## hk2 Hexokinase-2, Danio rerio

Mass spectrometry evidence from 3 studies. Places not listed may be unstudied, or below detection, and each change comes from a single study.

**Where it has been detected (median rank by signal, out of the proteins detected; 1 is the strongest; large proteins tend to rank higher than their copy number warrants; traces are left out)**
  PAC2 cells  rank 940 of 6400 (1 study)
  sperm  rank 1400 of 4700 (1 study)
  larval trunk  rank 3300 of 5700 (1 study)

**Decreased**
  zebrafish PAC2 embryonic cell line cultured cells; day 14 (stationary phase) vs day 8 (exponential phase): 1.9x (n=4)
  zebrafish PAC2 embryonic cell line cultured cells; day 28 (late stationary phase) vs day 4 (early exponential phase): 3.3x (n=3)
  zebrafish PAC2 embryonic cell line cultured cells; day 18 (early stationary phase) vs day 7 (mid-exponential phase): 2.8x (n=3)